**Bos taurus Uncharacterized protein (PREPL)**

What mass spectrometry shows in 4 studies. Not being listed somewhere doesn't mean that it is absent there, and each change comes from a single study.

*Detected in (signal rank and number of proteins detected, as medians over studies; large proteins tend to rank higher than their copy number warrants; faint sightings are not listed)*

- vitreous humor; rank 820 of 1200 (1 study)
- arcuate nucleus; rank 1900 of 4300 (1 study)
- testis; rank 2300 of 4400 (1 study)
- anterior pituitary; rank 2300 of 3800 (1 study)